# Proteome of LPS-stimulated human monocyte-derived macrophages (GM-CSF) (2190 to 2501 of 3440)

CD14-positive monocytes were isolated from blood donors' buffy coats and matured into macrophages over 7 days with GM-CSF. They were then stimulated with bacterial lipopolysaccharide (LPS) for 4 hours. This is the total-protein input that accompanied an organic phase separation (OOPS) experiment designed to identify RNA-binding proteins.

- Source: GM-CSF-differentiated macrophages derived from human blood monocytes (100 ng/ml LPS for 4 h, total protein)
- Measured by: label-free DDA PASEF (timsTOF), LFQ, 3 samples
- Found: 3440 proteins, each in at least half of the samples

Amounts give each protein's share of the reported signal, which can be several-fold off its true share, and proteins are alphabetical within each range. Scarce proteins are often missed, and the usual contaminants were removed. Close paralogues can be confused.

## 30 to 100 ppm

| gene name | name |
| --- | --- |
| ABCC1 | Multidrug resistance-associated protein 1 |
| ABCF3 | ATP-binding cassette sub-family F member 3 |
| ACIN1 | Apoptotic chromatin condensation inducer in the nucleus |
| ACSS1 | Acetyl-coenzyme A synthetase 2-like, mitochondrial |
| ADD1 | Alpha-adducin |
| ADI1 | Acireductone dioxygenase |
| ADO | 2-aminoethanethiol dioxygenase |
| AGL | Glycogen debranching enzyme |
| AK4 | Adenylate kinase 4, mitochondrial |
| ALDH4A1 | Delta-1-pyrroline-5-carboxylate dehydrogenase, mitochondrial |
| ALDH6A1 | Methylmalonate-semialdehyde/malonate-semialdehyde dehydrogenase [acylating], mitochondrial |
| ALG1 | Chitobiosyldiphosphodolichol beta-mannosyltransferase |
| ANO10 | Anoctamin-10 |
| ANP32E | Acidic leucine-rich nuclear phosphoprotein 32 family member E |
| AP1S1 | AP-1 complex subunit sigma-1A |
| APOOL | MICOS complex subunit MIC27 |
| ARF5 | ADP-ribosylation factor 5 |
| ARFGAP1 | ADP-ribosylation factor GTPase-activating protein 1 |
| ARMC1 | Armadillo repeat-containing protein 1 |
| ARPIN | Arpin |
| ARSA | Arylsulfatase A |
| ASAP1 | Arf-GAP with SH3 domain, ANK repeat and PH domain-containing protein 1 |
| ATL2 | Atlastin-2 |
| AZU1 | Azurocidin |
| B4GALT1 | Beta-1,4-galactosyltransferase 1 |
| BACC1 | BPTF-associated chromatin complex component 1 |
| BAG3 | BAG family molecular chaperone regulator 3 |
| BCKDHA | 2-oxoisovalerate dehydrogenase subunit alpha, mitochondrial |
| BDH1 | D-beta-hydroxybutyrate dehydrogenase, mitochondrial |
| BDH2 | Dehydrogenase/reductase SDR family member 6 |
| BICD2 | Protein bicaudal D homolog 2 |
| BLOC1S1 | Biogenesis of lysosome-related organelles complex 1 subunit 1 |
| BRCC3 | Lys-63-specific deubiquitinase BRCC36 |
| CARD9 | Caspase recruitment domain-containing protein 9 |
| CARHSP1 | Calcium-regulated heat-stable protein 1 |
| CASP3 | Caspase-3 |
| CASP4 | Caspase-4 |
| CBFB | Core-binding factor subunit beta |
| CCDC124 | Coiled-coil domain-containing protein 124 |
| CD84 | SLAM family member 5 |
| CDC42BPB | Serine/threonine-protein kinase MRCK beta |
| CDC42SE2 | CDC42 small effector protein 2 |
| CDS2 | Phosphatidate cytidylyltransferase 2 |
| CHCHD1 | Small ribosomal subunit protein mS37 |
| CIAO2B | Cytosolic iron-sulfur assembly component 2B |
| CLASP2 | CLIP-associating protein 2 |
| CLEC3B | Tetranectin |
| COMMD1 | COMM domain-containing protein 1 |
| COMMD10 | COMM domain-containing protein 10 |
| COMMD5 | COMM domain-containing protein 5 |
| COMMD7 | COMM domain-containing protein 7 |
| COPS7A | COP9 signalosome complex subunit 7a |
| COPS9 | COP9 signalosome complex subunit 9 |
| COQ9 | Ubiquinone biosynthesis protein COQ9, mitochondrial |
| COX15 | Heme A synthase COX15 |
| CRLF3 | Cytokine receptor-like factor 3 |
| CRYZ | Quinone oxidoreductase |
| CRYZL1 | Quinone oxidoreductase-like protein 1 |
| CWC15 | Spliceosome-associated protein CWC15 homolog |
| CYFIP2 | Cytoplasmic FMR1-interacting protein 2 |
| CYP20A1 | Cytochrome P450 20A1 |
| CYP51A1 | Lanosterol 14-alpha demethylase |
| CYRIA | CYFIP-related Rac1 interactor A |
| DBT | Lipoamide acyltransferase component of branched-chain alpha-keto acid dehydrogenase complex, mitochondrial |
| DCPS | m7GpppX diphosphatase |
| DCTD | Deoxycytidylate deaminase |
| DCTN3 | Dynactin subunit 3 |
| DCTN5 | Dynactin subunit 5 |
| DEK | Protein DEK |
| DHRS1 | Dehydrogenase/reductase SDR family member 1 |
| DKC1 | H/ACA ribonucleoprotein complex subunit DKC1 |
| DNAJC7 | DnaJ homolog subfamily C member 7 |
| DNASE2 | Deoxyribonuclease-2-alpha |
| DOCK11 | Dedicator of cytokinesis protein 11 |
| DOP1B | Protein DOP1B |
| DPY30 | Protein dpy-30 homolog |
| DR1 | Protein Dr1 |
| ECI2 | Enoyl-CoA delta isomerase 2 |
| EIF2AK2 | Interferon-induced, double-stranded RNA-activated protein kinase |
| EIF2B4 | Translation initiation factor eIF2B subunit delta |
| EIF2B5 | Translation initiation factor eIF2B subunit epsilon |
| EMC10 | ER membrane protein complex subunit 10 |
| EMC7 | Endoplasmic reticulum membrane protein complex subunit 7 |
| EMILIN2 | EMILIN-2 |
| EPN1 | Epsin-1 |
| EPS15L1 | Epidermal growth factor receptor substrate 15-like 1 |
| ERAP2 | Endoplasmic reticulum aminopeptidase 2 |
| ERMP1 | Endoplasmic reticulum metallopeptidase 1 |
| EVI2B | Protein EVI2B |
| EXOC4 | Exocyst complex component 4 |
| EXOC7 | Exocyst complex component 7 |
| FAHD2A/FAHD2B | Oxaloacetate tautomerase FAHD2A, mitochondrial |
| FAM98A | Protein FAM98A |
| FAM98B | Protein FAM98B |
| FDXR | NADPH:adrenodoxin oxidoreductase, mitochondrial |
| FECH | Ferrochelatase, mitochondrial |
| FXR2 | RNA-binding protein FXR2 |
| GAPVD1 | GTPase-activating protein and VPS9 domain-containing protein 1 |
| GCLM | Glutamate--cysteine ligase regulatory subunit |
| GDF15 | Growth/differentiation factor 15 |
| GFM1 | Elongation factor G, mitochondrial |
| GFUS | GDP-L-fucose synthase |
| GIGYF2 | GRB10-interacting GYF protein 2 |
| GLYR1 | Cytokine-like nuclear factor N-PAC |
| GMPPA | Mannose-1-phosphate guanylyltransferase regulatory subunit alpha |
| GOLGA2 | Golgin subfamily A member 2 |
| GOLPH3 | Golgi phosphoprotein 3 |
| GPSM3 | G-protein-signaling modulator 3 |
| GSDMD | Gasdermin-D |
| GSTT1 | Glutathione S-transferase theta-1 |
| GTF2F1 | General transcription factor IIF subunit 1 |
| GUK1 | Guanylate kinase |
| H1-0 | Histone H1.0 |
| HAT1 | Histone acetyltransferase type B catalytic subunit |
| HDDC2 | 5'-deoxynucleotidase HDDC2 |
| HIP1 | Huntingtin-interacting protein 1 |
| IDE | Insulin-degrading enzyme |
| IGF2R | Cation-independent mannose-6-phosphate receptor |
| IGSF6 | Immunoglobulin superfamily member 6 |
| IKBKG | NF-kappa-B essential modulator |
| ITPR1 | Inositol 1,4,5-trisphosphate-gated calcium channel ITPR1 |
| JUNB | Transcription factor JunB |
| KPNA1 | Importin subunit alpha-5 |
| KPNA2 | Importin subunit alpha-1 |
| KPNA3 | Importin subunit alpha-4 |
| LAMP2 | Lysosome-associated membrane glycoprotein 2 |
| LAT2 | Linker for activation of T-cells family member 2 |
| LILRB1 | Leukocyte immunoglobulin-like receptor subfamily B member 1 |
| LILRB3 | Leukocyte immunoglobulin-like receptor subfamily B member 3 |
| MACF1 | Microtubule-actin cross-linking factor 1, isoforms 1/2/3/4/5 |
| MAN2C1 | Alpha-mannosidase 2C1 |
| MAP3K2/MAP3K3 | Mitogen-activated protein kinase kinase kinase 2 |
| MIA3 | Transport and Golgi organization protein 1 homolog |
| MIX23 | Protein MIX23 |
| MLKL | Mixed lineage kinase domain-like protein |
| MMP9 | Matrix metalloproteinase-9 |
| MMS19 | MMS19 nucleotide excision repair protein homolog |
| MMUT | Methylmalonyl-CoA mutase, mitochondrial |
| MOB4 | MOB-like protein phocein |
| MPI | Mannose-6-phosphate isomerase |
| MRPL41 | Large ribosomal subunit protein mL41 |
| MRPS22 | Small ribosomal subunit protein mS22 |
| MTMR14 | Phosphatidylinositol-3,5-bisphosphate 3-phosphatase MTMR14 |
| MTX2 | Metaxin-2 |
| MVK | Mevalonate kinase |
| MYD88 | Myeloid differentiation primary response protein MyD88 |
| NADK | NAD kinase |
| NADSYN1 | Glutamine-dependent NAD(+) synthetase |
| NAE1 | NEDD8-activating enzyme E1 regulatory subunit |
| NBN | Nibrin |
| NCBP1 | Nuclear cap-binding protein subunit 1 |
| NDUFA12 | NADH dehydrogenase [ubiquinone] 1 alpha subcomplex subunit 12 |
| NDUFA7 | NADH dehydrogenase [ubiquinone] 1 alpha subcomplex subunit 7 |
| NDUFB3 | NADH dehydrogenase [ubiquinone] 1 beta subcomplex subunit 3 |
| NDUFB6 | NADH dehydrogenase [ubiquinone] 1 beta subcomplex subunit 6 |
| NDUFS6 | NADH dehydrogenase [ubiquinone] iron-sulfur protein 6, mitochondrial |
| NENF | Neudesin |
| NFKB1 | Nuclear factor NF-kappa-B p105 subunit |
| NFKB2 | Nuclear factor NF-kappa-B p100 subunit |
| NHLRC2 | NHL repeat-containing protein 2 |
| NHLRC3 | NHL repeat-containing protein 3 |
| NOP16 | Nucleolar protein 16 |
| NOP56 | Nucleolar protein 56 |
| NOP58 | Nucleolar protein 58 |
| NRDC | Nardilysin |
| NRP1 | Neuropilin-1 |
| NRP2 | Neuropilin-2 |
| NTPCR | Cancer-related nucleoside-triphosphatase |
| NUBP1 | Cytosolic Fe-S cluster assembly factor NUBP1 |
| NUDT3 | Diphosphoinositol polyphosphate phosphohydrolase 1 |
| NUFIP2 | FMR1-interacting protein NUFIP2 |
| NUMA1 | Nuclear mitotic apparatus protein 1 |
| NUP133 | Nuclear pore complex protein Nup133 |
| NUP155 | Nuclear pore complex protein Nup155 |
| NUP214 | Nuclear pore complex protein Nup214 |
| NUP35 | Nucleoporin NUP35 |
| NUP43 | Nucleoporin Nup43 |
| NUP54 | Nucleoporin p54 |
| OPTN | Optineurin |
| OSCAR | Osteoclast-associated immunoglobulin-like receptor |
| P3H1 | Prolyl 3-hydroxylase 1 |
| PALM2AKAP2 | PALM2-AKAP2 fusion protein |
| PANK4 | 4'-phosphopantetheine phosphatase |
| PAPSS2 | Bifunctional 3'-phosphoadenosine 5'-phosphosulfate synthase 2 |
| PARP1 | Poly [ADP-ribose] polymerase 1 |
| PARP12 | Protein mono-ADP-ribosyltransferase PARP12 |
| PARP4 | Protein mono-ADP-ribosyltransferase PARP4 |
| PCYOX1 | Prenylcysteine oxidase 1 |
| PEF1 | Peflin |
| PF4/PF4V1 | Platelet factor 4 |
| PFDN1 | Prefoldin subunit 1 |
| PGLYRP2 | N-acetylmuramoyl-L-alanine amidase |
| PGM3 | Phosphoacetylglucosamine mutase |
| PIK3CG | Phosphatidylinositol 4,5-bisphosphate 3-kinase catalytic subunit gamma isoform |
| PIP4K2C | Phosphatidylinositol 5-phosphate 4-kinase type-2 gamma |
| PLEKHF2 | Pleckstrin homology domain-containing family F member 2 |
| PLRG1 | Pleiotropic regulator 1 |
| PLXNB2 | Plexin-B2 |
| PMPCB | Mitochondrial-processing peptidase subunit beta |
| PNKD | Probable thioesterase PNKD |
| POLDIP3 | Polymerase delta-interacting protein 3 |
| POLR2C | DNA-directed RNA polymerase II subunit RPB3 |
| PPFIA1 | Liprin-alpha-1 |
| PPP1R11 | E3 ubiquitin-protein ligase PPP1R11 |
| PPP1R12A | Protein phosphatase 1 regulatory subunit 12A |
| PPP1R8 | Nuclear inhibitor of protein phosphatase 1 |
| PPP3CA | Protein phosphatase 3 catalytic subunit alpha |
| PREB | Guanine nucleotide-exchange factor SEC12 |
| PRKAA1 | 5'-AMP-activated protein kinase catalytic subunit alpha-1 |
| PRKACB | cAMP-dependent protein kinase catalytic subunit beta |
| PRKACG | cAMP-dependent protein kinase catalytic subunit gamma |
| PSTPIP1 | Proline-serine-threonine phosphatase-interacting protein 1 |
| PTPMT1 | Phosphatidylglycerophosphatase and protein-tyrosine phosphatase 1 |
| PTPN23 | Tyrosine-protein phosphatase non-receptor type 23 |
| PTX3 | Pentraxin-related protein PTX3 |
| Q6ZSR9 | Uncharacterized protein FLJ45252 |
| QNG1 | Queuosine 5'-phosphate N-glycosylase/hydrolase |
| RAB22A | Ras-related protein Rab-22A |
| RAB3GAP2 | Rab3 GTPase-activating protein non-catalytic subunit |
| RAB4B | Ras-related protein Rab-4B |
| RAB9A | Ras-related protein Rab-9A |
| RABEP1 | Rab GTPase-binding effector protein 1 |
| RANBP3 | Ran-binding protein 3 |
| RBM10 | RNA-binding protein 10 |
| RBM47 | RNA-binding protein 47 |
| RELA | Transcription factor p65 |
| RER1 | Protein RER1 |
| RIC8A | Chaperone Ric-8A |
| RIPK2 | Receptor-interacting serine/threonine-protein kinase 2 |
| RNF114 | E3 ubiquitin-protein ligase RNF114 |
| RNMT | mRNA cap guanine-N(7) methyltransferase |
| RPA2 | Replication protein A 32 kDa subunit |
| RRAGC/RRAGD | Ras-related GTP-binding protein C |
| SAMM50 | Sorting and assembly machinery component 50 homolog |
| SBDS | Ribosome maturation protein SBDS |
| SCARB2 | Lysosome membrane protein 2 |
| SCIN | Scinderin |
| SCLY | Selenocysteine lyase |
| SCYL1 | N-terminal kinase-like protein |
| SEC24A | Protein transport protein Sec24A |
| SEC24B | Protein transport protein Sec24B |
| SEPHS2 | Selenide, water dikinase 2 |
| SETD3 | Actin-histidine N-methyltransferase |
| SF3A2 | Splicing factor 3A subunit 2 |
| SGPL1 | Sphingosine-1-phosphate lyase 1 |
| SGTB | Small glutamine-rich tetratricopeptide repeat-containing protein beta |
| SH3GLB2 | Endophilin-B2 |
| SHC1 | SHC-transforming protein 1 |
| SLC15A3 | Solute carrier family 15 member 3 |
| SLC25A12 | Electrogenic aspartate/glutamate antiporter SLC25A12, mitochondrial |
| SLC25A20 | Mitochondrial carnitine/acylcarnitine carrier protein |
| SLC25A40 | Mitochondrial glutathione transporter SLC25A40 |
| SLC44A1 | Choline transporter-like protein 1 |
| SLC4A1AP | Kanadaptin |
| SMARCA5 | SWI/SNF-related matrix-associated actin-dependent regulator of chromatin subfamily A member 5 |
| SMU1 | WD40 repeat-containing protein SMU1 |
| SNRPB2 | U2 small nuclear ribonucleoprotein B'' |
| SNRPC | U1 small nuclear ribonucleoprotein C |
| SP100 | Nuclear autoantigen Sp-100 |
| SPG21 | Maspardin |
| SPN | Leukosialin |
| SPTBN1 | Spectrin beta chain, non-erythrocytic 1 |
| SRM | Spermidine synthase |
| SRSF2 | Serine/arginine-rich splicing factor 2 |
| STAM | Signal transducing adapter molecule 1 |
| STAT6 | Signal transducer and activator of transcription 6 |
| STAU1 | Double-stranded RNA-binding protein Staufen homolog 1 |
| STIM1 | Stromal interaction molecule 1 |
| STK26 | Serine/threonine-protein kinase 26 |
| STX5 | Syntaxin-5 |
| TAF10 | Transcription initiation factor TFIID subunit 10 |
| TANGO2 | Transport and Golgi organization protein 2 homolog |
| TAX1BP3 | Tax1-binding protein 3 |
| TBC1D10B | TBC1 domain family member 10B |
| TBC1D22A | TBC1 domain family member 22A |
| TBCE | Tubulin-specific chaperone E |
| TBK1 | Serine/threonine-protein kinase TBK1 |
| THTPA | Thiamine-triphosphatase |
| TIMM10 | Mitochondrial import inner membrane translocase subunit Tim10 |
| TIMMDC1 | Complex I assembly factor TIMMDC1, mitochondrial |
| TM9SF2 | Transmembrane 9 superfamily member 2 |
| TMEM63A | Mechanosensitive cation channel TMEM63A |
| TMT1A | Thiol S-methyltransferase TMT1A |
| TNKS1BP1 | 182 kDa tankyrase-1-binding protein |
| TOP1 | DNA topoisomerase 1 |
| TOR1A | Torsin-1A |
| TPK1 | Thiamine pyrophosphokinase 1 |
| TPR | Nucleoprotein TPR |
| TRMT10C | tRNA methyltransferase 10 homolog C |
| TSTD1 | Thiosulfate:glutathione sulfurtransferase |
| UBE2D1 | Ubiquitin-conjugating enzyme E2 D1 |
| UBE3A | Ubiquitin-protein ligase E3A |
| UCHL5 | Ubiquitin carboxyl-terminal hydrolase isozyme L5 |
| USP4 | Ubiquitin carboxyl-terminal hydrolase 4 |
| USP8 | Ubiquitin carboxyl-terminal hydrolase 8 |
| VMA22 | Vacuolar ATPase assembly protein VMA22 |
| VPS33B | Vacuolar protein sorting-associated protein 33B |
| VPS39 | Vam6/Vps39-like protein |
| VPS41 | Vacuolar protein sorting-associated protein 41 homolog |
| VPS51 | Vacuolar protein sorting-associated protein 51 homolog |
| WASH3P/WASH2P/WASHC1/… | Putative WAS protein family homolog 3 |
| WDR26 | WD repeat-containing protein 26 |
| WDR91 | WD repeat-containing protein 91 |
| XPO7 | Exportin-7 |
| YIF1B | Protein YIF1B |
| YKT6 | Synaptobrevin homolog YKT6 |
| YME1L1 | ATP-dependent zinc metalloprotease YME1L1 |
| ZC3H15 | Zinc finger CCCH domain-containing protein 15 |
| ZFPL1 | Zinc finger protein-like 1 |
| ZNRD2 | Protein ZNRD2 |
| ZNRF2 | E3 ubiquitin-protein ligase ZNRF2 |
| ZZEF1 | Zinc finger ZZ-type and EF-hand domain-containing protein 1 |